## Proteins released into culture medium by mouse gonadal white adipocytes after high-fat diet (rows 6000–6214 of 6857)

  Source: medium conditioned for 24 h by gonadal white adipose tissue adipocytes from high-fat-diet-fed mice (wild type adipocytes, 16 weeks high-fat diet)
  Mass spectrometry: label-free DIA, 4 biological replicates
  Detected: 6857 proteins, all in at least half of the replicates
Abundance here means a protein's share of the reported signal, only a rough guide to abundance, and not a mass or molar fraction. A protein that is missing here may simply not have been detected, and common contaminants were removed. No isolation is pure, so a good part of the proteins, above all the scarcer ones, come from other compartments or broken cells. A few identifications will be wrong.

| Rank | Gene name | Accession | Share (ppm) | Seen in | Usual location |
| --- | --- | --- | --- | --- | --- |
| 6000 | Cbx4 | O55187 | 3.6 | 4/4 | nucleus |
| 6001 | Lrmda | Q9D9B4 | 3.6 | 4/4 |  |
| 6002 | Eif4e2 | Q8BMB3 | 3.6 | 4/4 | cytoplasm and p-body |
| 6003 | Stat5a | P42230 | 3.6 | 4/4 | cytoplasm and nucleus |
| 6004 | Ptpro | E9Q612 | 3.5 | 4/4 | membrane |
| 6005 | Nadk2 | Q8C5H8 | 3.5 | 4/4 | mitochondrion |
| 6006 | Nadsyn1 | Q711T7 | 3.5 | 4/4 |  |
| 6007 | Uqcc1 | Q9CWU6 | 3.5 | 4/4 | mitochondrion and cytoplasmic vesicle |
| 6008 | Adat2 | Q6P6J0 | 3.5 | 4/4 |  |
| 6009 | Slc2a8 | Q9JIF3 | 3.5 | 4/4 | cell membrane and cytoplasmic vesicle membrane |
| 6010 | Znf592 | Q8BHZ4 | 3.5 | 3/4 | nucleus |
| 6011 | Baz1a | G3UWZ0 | 3.5 | 4/4 |  |
| 6012 | Pole4 | Q9CQ36 | 3.5 | 4/4 | nucleus |
| 6013 | Cd209d | Q91ZW8 | 3.5 | 4/4 | membrane |
| 6014 | Bmal1 | Q9WTL8 | 3.5 | 3/4 | nucleus and cytoplasm |
| 6015 | Tcf20 | Q9EPQ8 | 3.5 | 4/4 | nucleus |
| 6016 | Ubtf | P25976 | 3.5 | 4/4 | nucleus and nucleolus |
| 6017 | Pex12 | Q8VC48 | 3.5 | 4/4 | peroxisome |
| 6018 | Mcub | Q810S1 | 3.5 | 4/4 | mitochondrion |
| 6019 | Prmt7 | Q922X9 | 3.5 | 3/4 | cytoplasm and cytosol |
| 6020 | Ube2e3 | P52483 | 3.5 | 3/4 | nucleus and cytoplasm |
| 6021 | Gemin6 | Q9CX53 | 3.5 | 3/4 | nucleus and nucleoplasm |
| 6022 | Utp6 | Q8VCY6 | 3.5 | 4/4 | nucleus and nucleolus |
| 6023 | Selenoh | Q3UQA7 | 3.5 | 3/4 |  |
| 6024 | Ccdc117 | Q6PB51 | 3.5 | 3/4 | cytoplasm and cytoskeleton |
| 6025 | Mgat4b | Q812F8 | 3.5 | 4/4 | Golgi |
| 6026 | Snrk | Q8VDU5 | 3.5 | 4/4 | nucleus |
| 6027 | Glt8d1 | Q6NSU3 | 3.5 | 4/4 | membrane |
| 6028 | Gtpbp8 | Q9CY28 | 3.5 | 4/4 |  |
| 6029 | Abca7 | Q91V24 | 3.5 | 4/4 | cell membrane and Golgi |
| 6030 | Pxmp2 | P42925 | 3.5 | 4/4 | peroxisome |
| 6031 | Ezh2 | E9PWK3 | 3.5 | 4/4 |  |
| 6032 | Cdk12 | Q14AX6 | 3.5 | 3/4 | nucleus |
| 6033 | S100b | P50114 | 3.5 | 4/4 | cytoplasm and nucleus |
| 6034 | Wdr20 | Q9D5R2 | 3.5 | 4/4 | cytoplasm and nucleus |
| 6035 | Cyp2s1 | Q9DBX6 | 3.4 | 4/4 | endoplasmic reticulum and microsome membrane |
| 6036 | Rrp1b | Q91YK2 | 3.4 | 4/4 | nucleus and nucleolus |
| 6037 | Fos | P01101 | 3.4 | 4/4 | nucleus and endoplasmic reticulum |
| 6038 | Rps6ka1 | P18653 | 3.4 | 3/4 | nucleus and cytoplasm |
| 6039 | Tcp11l2 | Q8K1H7 | 3.4 | 3/4 | cytoplasm and cytoskeleton |
| 6040 | Zfand5 | O88878 | 3.4 | 4/4 | cytoplasm |
| 6041 | Cdkn1b | P46414 | 3.4 | 4/4 | nucleus and cytoplasm |
| 6042 | Sacs | A0A0R4J125 | 3.4 | 4/4 |  |
| 6043 | Flywch1 | Q8CI03 | 3.4 | 4/4 | nucleus and chromosome |
| 6044 | Tmsb15l | Q8C0W0 | 3.4 | 3/4 |  |
| 6045 | Dph2 | Q9CR25 | 3.4 | 4/4 |  |
| 6046 | Matk | P41242 | 3.4 | 4/4 | cytoplasm and membrane |
| 6047 | Lsm14a | Q8K2F8 | 3.4 | 4/4 | cytoplasm and p-body |
| 6048 | Arhgef37 | A1IGU4 | 3.4 | 4/4 |  |
| 6049 | Nebl | B7ZCI2 | 3.4 | 4/4 |  |
| 6050 | Mrpl27 | Q99N92 | 3.4 | 3/4 | mitochondrion |
| 6051 | Cxxc1 | Q9CWW7 | 3.4 | 4/4 | nucleus |
| 6052 | Ccdc86 | Q9JJ89 | 3.4 | 4/4 | nucleus and chromosome |
| 6053 | Mib1 | Q80SY4 | 3.4 | 4/4 | cytoplasm and cytoskeleton |
| 6054 | Gba2 | Q69ZF3 | 3.4 | 4/4 | endoplasmic reticulum and Golgi |
| 6055 | Tnfaip1 | O70479 | 3.4 | 4/4 | cytoplasm and nucleus |
| 6056 | Nop10 | Q9CQS2 | 3.4 | 4/4 | nucleus and nucleolus |
| 6057 | Ssc5d | Q8BV57 | 3.4 | 4/4 | secreted and cytoplasm |
| 6058 | Fbxw17 | Q8CFE8 | 3.3 | 3/4 |  |
| 6059 | Msmo1 | Q9CRA4 | 3.3 | 4/4 | endoplasmic reticulum |
| 6060 | Milr1 | Q3TB92 | 3.3 | 3/4 | cell membrane and secreted |
| 6061 | Znf622 | Q91VY9 | 3.3 | 4/4 | cytoplasm and nucleus |
| 6062 | IntS13 | Q8QZV7 | 3.3 | 4/4 | nucleus and cytoplasm |
| 6063 | Pitx1 | P70314 | 3.3 | 4/4 | nucleus |
| 6064 | Rnf25 | Q9QZR0 | 3.3 | 4/4 | cytoplasm |
| 6065 | Cd300a | Q6SJQ0 | 3.3 | 3/4 | cell membrane |
| 6066 | Cd109 | Q8R422 | 3.3 | 4/4 | cell membrane |
| 6067 | Stx5 | Q8K1E0 | 3.3 | 3/4 | endoplasmic reticulum and Golgi |
| 6068 | Mthfsd | Q3URQ7 | 3.3 | 4/4 |  |
| 6069 | Mknk1 | O08605 | 3.3 | 4/4 |  |
| 6070 | Aamdc | Q8R0P4 | 3.3 | 4/4 | cytoplasm |
| 6071 | Polr2i | P60898 | 3.3 | 4/4 | nucleus and nucleolus |
| 6072 | Ddx56 | Q9D0R4 | 3.3 | 4/4 | nucleus and nucleolus |
| 6073 | Nfam1 | Q8R4V1 | 3.3 | 4/4 | cell membrane |
| 6074 | Traf2 | P39429 | 3.3 | 4/4 | cytoplasm |
| 6075 | Smoc2 | Q8CD91 | 3.3 | 4/4 | secreted and extracellular space |
| 6076 | Dnajb14 | Q149L6 | 3.3 | 4/4 | endoplasmic reticulum and nucleus |
| 6077 | Prkca | P20444 | 3.3 | 4/4 | cytoplasm and cell membrane |
| 6078 | Fbxo21 | Q8VDH1 | 3.3 | 4/4 |  |
| 6079 | Cul9 | Q80TT8 | 3.3 | 4/4 | cytoplasm |
| 6080 | Agap1 | Q8BXK8 | 3.3 | 4/4 | cytoplasm |
| 6081 | Mcm3ap | Q9WUU9 | 3.3 | 4/4 | cytoplasm and nucleus |
| 6082 | Dnph1 | Q80VJ3 | 3.3 | 4/4 | cytoplasm and nucleus |
| 6083 | Frmd8 | Q3UFK8 | 3.3 | 4/4 | cytoplasm and cytosol |
| 6084 | Emc9 | Q9DB76 | 3.3 | 3/4 | endoplasmic reticulum |
| 6085 | Mrtfa | Q8K4J6 | 3.3 | 4/4 | cytoplasm and nucleus |
| 6086 | Mt3 | P28184 | 3.3 | 4/4 |  |
| 6087 | Smarcd1 | Q61466 | 3.2 | 4/4 | nucleus |
| 6088 | Speg | Q62407 | 3.2 | 4/4 | nucleus |
| 6089 | Grk5 | Q8VEB1 | 3.2 | 3/4 | cytoplasm and nucleus |
| 6090 | Aktip | Q64362 | 3.2 | 3/4 | cytoplasm and cell membrane |
| 6091 | Slc7a6 | Q8BGK6 | 3.2 | 4/4 | cell membrane |
| 6092 | Krit1 | Q6S5J6 | 3.2 | 3/4 | cytoplasm and cytoskeleton |
| 6093 | Lsg1 | Q3UM18 | 3.2 | 4/4 | cytoplasm and endoplasmic reticulum |
| 6094 | Wdfy2 | Q8BUB4 | 3.2 | 3/4 | endosome and early endosome |
| 6095 | Tsen15 | E0CY96 | 3.2 | 4/4 |  |
| 6096 | Fut8 | Q9WTS2 | 3.2 | 4/4 | Golgi |
| 6097 | Pcnt | P48725 | 3.2 | 4/4 | cytoplasm and cytoskeleton |
| 6098 | Stk39 | Q9Z1W9 | 3.2 | 4/4 | cytoplasm and nucleus |
| 6099 | Ppip5k1 | A2ARP1 | 3.2 | 4/4 | cytoplasm and cytosol |
| 6100 | Rassf8 | Q8CJ96 | 3.2 | 4/4 |  |
| 6101 | Rapgef1 | A0A5F8MPI9 | 3.2 | 4/4 |  |
| 6102 | Mphosph10 | Q810V0 | 3.2 | 4/4 | nucleus and nucleolus |
| 6103 | Hvcn1 | Q3U2S8 | 3.2 | 4/4 | cell membrane and apical cell membrane |
| 6104 | Tusc1 | Q673H1 | 3.2 | 4/4 |  |
| 6105 | Dnajc16 | Q80TN4 | 3.2 | 4/4 | endoplasmic reticulum |
| 6106 | Ssbp2 | Q9CYZ8 | 3.2 | 4/4 | nucleus |
| 6107 | Csf2rb2 | P26954 | 3.2 | 4/4 | membrane |
| 6108 | Ints4 | Q8CIM8 | 3.2 | 4/4 | nucleus and cytoplasm |
| 6109 | Smim11 | Q99J19 | 3.2 | 4/4 | membrane |
| 6110 | Ivns1abp | Q920Q8 | 3.2 | 4/4 | cytoplasm and cytoskeleton |
| 6111 | Edem2 | Q8BJT9 | 3.2 | 4/4 | endoplasmic reticulum |
| 6112 | Mup2 | P11589 | 3.2 | 4/4 | secreted |
| 6113 | Zc3hc1 | Q80YV2 | 3.2 | 4/4 | nucleus |
| 6114 | Polr3a | B2RXC6 | 3.2 | 4/4 |  |
| 6115 | Arl6ip4 | Q9JM93 | 3.2 | 4/4 | nucleus and nucleolus |
| 6116 | D030056L22Rik | Q3U2A5 | 3.2 | 3/4 |  |
| 6117 | Wdr70 | Q3TWF6 | 3.2 | 3/4 |  |
| 6118 | Rbm26 | Q6NZN0 | 3.2 | 4/4 |  |
| 6119 | Mapkap1 | Q8BKH7 | 3.2 | 4/4 | cell membrane and endoplasmic reticulum |
| 6120 | Prpf38a | Q4FK66 | 3.2 | 3/4 | nucleus |
| 6121 | Zng1 | Q8VEH6 | 3.2 | 4/4 | nucleus |
| 6122 | Q9D7E4 | Q9D7E4 | 3.2 | 4/4 |  |
| 6123 | Angel2 | Q8K1C0 | 3.2 | 4/4 |  |
| 6124 | Pir | Q9D711 | 3.2 | 4/4 | nucleus and cytoplasm |
| 6125 | Dhx36 | Q8VHK9 | 3.1 | 4/4 | nucleus and cytoplasm |
| 6126 | Eed | Q921E6 | 3.1 | 4/4 | nucleus and chromosome |
| 6127 | Xpo6 | Q924Z6 | 3.1 | 4/4 | nucleus and cytoplasm |
| 6128 | Nat8l | Q3UGX3 | 3.1 | 4/4 | cytoplasm and microsome membrane |
| 6129 | Ksr1 | Q61097 | 3.1 | 4/4 | cytoplasm and membrane |
| 6130 | Peds1 | Q99LQ7 | 3.1 | 4/4 | endoplasmic reticulum |
| 6131 | Dph7 | Q9CYU6 | 3.1 | 3/4 |  |
| 6132 | Fzd7 | Q61090 | 3.1 | 3/4 | cell membrane and endosome membrane |
| 6133 | Ppm1m | Q8BU27 | 3.1 | 4/4 | nucleus |
| 6134 | Slc23a2 | Q9EPR4 | 3.1 | 4/4 | cell membrane |
| 6135 | Rbpms | Q9WVB0 | 3.1 | 4/4 | nucleus and cytoplasm |
| 6136 | Tmcc1 | Q69ZZ6 | 3.1 | 4/4 | endoplasmic reticulum |
| 6137 | Mrpl40 | Q9Z2Q5 | 3.1 | 4/4 | mitochondrion |
| 6138 | Megf6 | Q80V70 | 3.1 | 4/4 | secreted |
| 6139 | Gas1 | Q01721 | 3.1 | 3/4 | cell membrane |
| 6140 | Pgap1 | Q3UUQ7 | 3.1 | 4/4 | endoplasmic reticulum |
| 6141 | Abitram | Q80ZQ9 | 3.1 | 4/4 | nucleus and cell projection |
| 6142 | Las1l | A2BE28 | 3.1 | 4/4 | nucleus and nucleolus |
| 6143 | Upf2 | A2AT37 | 3.1 | 4/4 | cytoplasm and perinuclear region |
| 6144 | Pex26 | Q8BGI5 | 3.1 | 4/4 | peroxisome |
| 6145 | Ltv1 | Q6NSQ7 | 3.1 | 4/4 |  |
| 6146 | Kdm2a | P59997 | 3.1 | 4/4 | nucleus and nucleoplasm |
| 6147 | Parp12 | Q8BZ20 | 3.1 | 4/4 | nucleus and Golgi |
| 6148 | Znf800 | Q0VEE6 | 3.1 | 3/4 | nucleus |
| 6149 | Alg3 | Q8K2A8 | 3.1 | 4/4 | endoplasmic reticulum |
| 6150 | Trmu | Q9DAT5 | 3.1 | 4/4 | mitochondrion |
| 6151 | Rbm6 | Q3ULB0 | 3.1 | 4/4 |  |
| 6152 | Bltp3a | B2KF50 | 3.1 | 4/4 |  |
| 6153 | Tgfbr1 | Q64729 | 3 | 4/4 | cell membrane and cell junction |
| 6154 | Pde4d | Q01063 | 3 | 4/4 | cytoplasm and membrane |
| 6155 | Larp1b | A0A0A6YWC2 | 3 | 4/4 |  |
| 6156 | Vsig8 | Q6P3A4 | 3 | 3/4 | membrane |
| 6157 | Cyp1b1 | Q64429 | 3 | 3/4 | endoplasmic reticulum and microsome membrane |
| 6158 | Tubgcp3 | P58854 | 3 | 4/4 | cytoplasm and cytoskeleton |
| 6159 | Pik3r2 | O08908 | 3 | 4/4 |  |
| 6160 | Nfix | P70257 | 3 | 4/4 | nucleus |
| 6161 | Dagla | Q6WQJ1 | 3 | 4/4 | cell membrane and cell projection |
| 6162 | Gle1 | Q8R322 | 3 | 3/4 | nucleus and cytoplasm |
| 6163 | 2310061I04Rik | F6X1P1 | 3 | 4/4 |  |
| 6164 | Ttc22 | Q8C159 | 3 | 4/4 |  |
| 6165 | Kptn | Q8VCX6 | 3 | 4/4 | lysosome and cell projection |
| 6166 | Dhx8 | A2A4P0 | 3 | 4/4 | nucleus |
| 6167 | Tmf1 | B9EKI3 | 3 | 4/4 | cytoplasm and nucleus |
| 6168 | Mkrn2 | Q9ERV1 | 3 | 4/4 | cytoplasm and nucleus |
| 6169 | Tbp | P29037 | 3 | 4/4 | nucleus |
| 6170 | Hps6 | Q8BLY7 | 3 | 4/4 | microsome membrane and cytoplasm |
| 6171 | Cnot4 | Q8BT14 | 3 | 4/4 | cytoplasm and nucleus |
| 6172 | Slx9 | P58468 | 3 | 4/4 | nucleus and nucleolus |
| 6173 | Vmac | Q8BP01 | 3 | 4/4 | cytoplasm |
| 6174 | Rgl1 | Q60695 | 3 | 4/4 |  |
| 6175 | Ikbke | Q9R0T8 | 3 | 4/4 | cytoplasm and nucleus |
| 6176 | Cnot11 | Q9CWN7 | 2.9 | 4/4 | cytoplasm and nucleus |
| 6177 | Dhtkd1 | A2ATU0 | 2.9 | 4/4 | mitochondrion |
| 6178 | Adgrl2 | Q8JZZ7 | 2.9 | 4/4 | postsynaptic cell membrane |
| 6179 | Selenow | P63300 | 2.9 | 4/4 | cytoplasm |
| 6180 | Meox1 | P32442 | 2.9 | 4/4 | nucleus and cytoplasm |
| 6181 | Psen2 | Q61144 | 2.9 | 4/4 | endoplasmic reticulum and Golgi |
| 6182 | Rabl3 | Q9D4V7 | 2.9 | 4/4 |  |
| 6183 | Timm21 | Q8CCM6 | 2.9 | 3/4 | mitochondrion |
| 6184 | Smug1 | Q6P5C5 | 2.9 | 4/4 | nucleus |
| 6185 | Edc3 | Q8K2D3 | 2.9 | 4/4 | cytoplasm and p-body |
| 6186 | Specc1l | Q2KN98 | 2.9 | 3/4 | cytoplasm and cytoskeleton |
| 6187 | Dohh | Q99LN9 | 2.9 | 4/4 |  |
| 6188 | Cdkal1 | Q91WE6 | 2.9 | 4/4 | endoplasmic reticulum |
| 6189 | Frs3 | D3Z2C8 | 2.9 | 4/4 |  |
| 6190 | Scaf8 | Q6DID3 | 2.9 | 4/4 | nucleus |
| 6191 | Tbc1d24 | Q3UUG6 | 2.9 | 4/4 | cell membrane and cytoplasm |
| 6192 | Nprl3 | Q8VIJ8 | 2.9 | 4/4 | lysosome |
| 6193 | Dda1 | Q9D9Z5 | 2.9 | 4/4 |  |
| 6194 | Atg4a | Q8C9S8 | 2.9 | 4/4 | cytoplasm |
| 6195 | Eef1akmt4-Ece2 | P0DPD9 | 2.9 | 3/4 | Golgi and cytoplasmic vesicle |
| 6196 | Rcan1 | Q9JHG6 | 2.9 | 3/4 |  |
| 6197 | Phip | Q8VDD9 | 2.9 | 4/4 | nucleus |
| 6198 | Cdc27 | A2A6Q5 | 2.9 | 4/4 | nucleus and cytoplasm |
| 6199 | Arfrp1 | Q8BXL7 | 2.9 | 4/4 | Golgi |
| 6200 | Syn1 | O88935 | 2.9 | 3/4 | synapse and Golgi |
| 6201 | Ror1 | Q9Z139 | 2.9 | 4/4 | membrane and cell projection |
| 6202 | Pold2 | O35654 | 2.9 | 4/4 | nucleus |
| 6203 | Dnttip1 | Q99LB0 | 2.9 | 3/4 | nucleus |
| 6204 | Gpcpd1 | Q8C0L9 | 2.9 | 3/4 | cytoplasm and cytosol |
| 6205 | Wars2 | Q9CYK1 | 2.9 | 4/4 | mitochondrion |
| 6206 | Efcab3 | A0A1D5RLM8 | 2.9 | 4/4 |  |
| 6207 | Lyn | P25911 | 2.9 | 4/4 | cell membrane and nucleus |
| 6208 | Smad1 | P70340 | 2.9 | 4/4 | cytoplasm and nucleus |
| 6209 | Pdcd2l | Q8C5N5 | 2.9 | 4/4 |  |
| 6210 | Notch3 | Q61982 | 2.8 | 4/4 | cell membrane and nucleus |
| 6211 | Slc17a5 | Q8BN82 | 2.8 | 3/4 | basolateral cell membrane and cytoplasmic vesicle |
| 6212 | Eri1 | Q7TMF2 | 2.8 | 3/4 | cytoplasm and nucleus |
| 6213 | Cfap90 | Q9DAR0 | 2.8 | 3/4 | cytoplasm and cytoskeleton |
| 6214 | Camk1d | Q8BW96 | 2.8 | 4/4 | cytoplasm and nucleus |